# uqcc2 (Ubiquinol-cytochrome-c reductase complex assembly factor 2), Danio rerio

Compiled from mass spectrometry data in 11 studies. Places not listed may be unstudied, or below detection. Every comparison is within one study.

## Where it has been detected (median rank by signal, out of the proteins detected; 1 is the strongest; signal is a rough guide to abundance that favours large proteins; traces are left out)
- retina — #150 of 1300 (1 study)
- brain — #210 of 800 (1 study)
- ventricle — #1000 of 5000 (1 study)
- atrium — #1100 of 5300 (1 study)
- heart atrium — #490 of 830 (1 study)
- sperm — #1700 of 4700 (1 study)
- liver — #2000 of 5200 (1 study)
- embryo — #2600 of 5700 (2 studies, 1100 to 4000)
- larval trunk — #2600 of 5700 (1 study)
- larva — #3100 of 6000 (1 study)
- PAC2 cells — #3300 of 6400 (1 study)